Title: Staphylococcus aureus rpsG (Small ribosomal subunit protein uS7) [P48940]

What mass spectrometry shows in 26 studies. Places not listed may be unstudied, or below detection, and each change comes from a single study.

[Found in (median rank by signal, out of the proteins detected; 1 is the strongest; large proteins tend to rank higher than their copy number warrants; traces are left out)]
• cultured cells  no. 87 of 1300 (21 studies, middle half 30 to 120)

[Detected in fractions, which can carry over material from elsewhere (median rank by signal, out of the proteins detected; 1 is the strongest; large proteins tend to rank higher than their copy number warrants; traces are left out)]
• cultured cells, cytoplasm  no. 45 of 730 (1 study)
• cultured cells, cell surface  no. 64 of 630 (2 studies, 51 to 78)
• cultured cells, culture medium  no. 160 of 620 (3 studies, 110 to 300)

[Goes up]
• nanopillar surface NW-850-5 vs smooth titanium control surface [Staphylococcus aureus Newman cells recovered from titanium discs after 24 h]: 2.2× (n=3)
• monensin-resistant mutant 4 vs susceptible parent strain [Staphylococcus aureus USA300 JE2 strains grown in Mueller-Hinton broth]: 1.3× (n=2)
• 16 h vs 3 h of growth [secreted proteins from Staphylococcus aureus USA300 LAC cultures grown in TSB]: 3.8× (n=4)

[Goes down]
• stp deletion vs wild type [Staphylococcus aureus cultures exposed to acidic DMEM]: 1.7× (n=4)
• growth in milk vs growth on BHI [Staphylococcus aureus JE2 (MRSA) cultures grown on agar]: 2.9× (n=5)
• growth in milk vs growth on bovine serum [Staphylococcus aureus JE2 (MRSA) cultures grown on agar]: 2.3× (n=5)

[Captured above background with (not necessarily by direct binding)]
• ABP3 probe (5 uM) vs DMSO [activity-based probe pull-downs from Staphylococcus aureus cells]: 2× (n=3)
• ABP4 probe (5 uM) vs DMSO [activity-based probe pull-downs from Staphylococcus aureus cells]: 2.3× (n=3)